## fumC2, Fumarate hydratase class II 2, Pseudomonas aeruginosa

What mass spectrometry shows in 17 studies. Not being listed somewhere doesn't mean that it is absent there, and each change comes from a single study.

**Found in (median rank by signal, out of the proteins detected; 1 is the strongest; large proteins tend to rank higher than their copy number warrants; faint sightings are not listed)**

  cultured cells [rank 680 of 2800 (12 studies, middle half 210 to 1200)]
  cultured cells (Pseudomonas aeruginosa with Pseudomonas phage phiKZ) [rank 1100 of 3000 (2 studies, 820 to 1400)]
  intracellular in epithelial cells (Pseudomonas aeruginosa with Homo sapiens) [rank 2300 of 4200 (1 study)]

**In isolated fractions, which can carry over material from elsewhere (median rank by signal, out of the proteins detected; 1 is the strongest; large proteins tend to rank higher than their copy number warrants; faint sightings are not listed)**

  cultured cells, soluble fraction [rank 500 of 2200 (1 study)]
  cultured cells, membranes [rank 1000 of 3600 (1 study)]

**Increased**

  Pseudomonas aeruginosa clinical isolate LESB58 grown in cation-adjusted Mueller-Hinton broth; hydrogen peroxide (2 h) vs untreated 2 h control: 2.7-fold (n=4)
  Pseudomonas aeruginosa clinical isolate LESlike1 grown in cation-adjusted Mueller-Hinton broth; hydrogen peroxide (2 h) vs untreated 2 h control: 3.8-fold (n=4)

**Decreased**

  24 h biofilms of Pseudomonas aeruginosa clinical isolate (parent strain); chlorhexidine-adapted strain vs parent strain: 89-fold (n=3)
  Pseudomonas aeruginosa cultured in LB medium to early stationary phase; oxaborole-resistant mutant 5 vs wild type: 2.7-fold (n=4)
  Pseudomonas aeruginosa cultured in LB medium to early stationary phase; oxaborole-resistant mutant 7 vs wild type: 2.2-fold (n=4)
  Pseudomonas aeruginosa cultured in LB medium to early stationary phase; oxaborole-resistant mutant 10 vs wild type: 2.9-fold (n=4)
  Pseudomonas aeruginosa cultured in LB medium to early stationary phase; oxaborole-resistant mutant 11 vs wild type: 2.3-fold (n=4)
  Pseudomonas aeruginosa UCBPP-PA14 cells in MOPS minimal medium; nutrient-replete growth vs 48 h nitrogen starvation: 4.6-fold (n=4)
  Pseudomonas aeruginosa PAO1 cells; 10 µM D3 vs DMSO: 1.8-fold (n=4)